## PL1 pyridoxal probe targets in live Escherichia coli K12 ΔpdxJ

Escherichia coli K12 ΔpdxJ cannot make pyridoxal 5'-phosphate (PLP) itself and depends on vitamin B6 from the medium. Live cells were fed the alkyne-tagged pyridoxal analogue PL1, which the cells phosphorylate and load into PLP-dependent enzymes in place of the natural cofactor. The cofactor–enzyme bond was fixed by borohydride reduction, labelled proteins were clicked to biotin and pulled down on avidin beads, and the result was compared with DMSO-treated cells processed the same way.

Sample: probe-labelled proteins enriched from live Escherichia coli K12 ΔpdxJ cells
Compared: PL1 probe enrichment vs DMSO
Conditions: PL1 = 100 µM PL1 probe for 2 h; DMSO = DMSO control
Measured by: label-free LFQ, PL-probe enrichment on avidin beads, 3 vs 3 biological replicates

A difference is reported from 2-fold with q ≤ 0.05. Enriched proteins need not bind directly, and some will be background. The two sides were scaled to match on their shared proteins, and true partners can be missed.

Of 1027 proteins compared, 1 was enriched.

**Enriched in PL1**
cysM (Cysteine synthase B)	5.8-fold, 3/3 agree, q=0.007

Cysteine synthase B (CysM), a PLP-dependent enzyme of cysteine biosynthesis, is the clearest protein that PL1 enriches above background here, so this probe captures few targets in E. coli.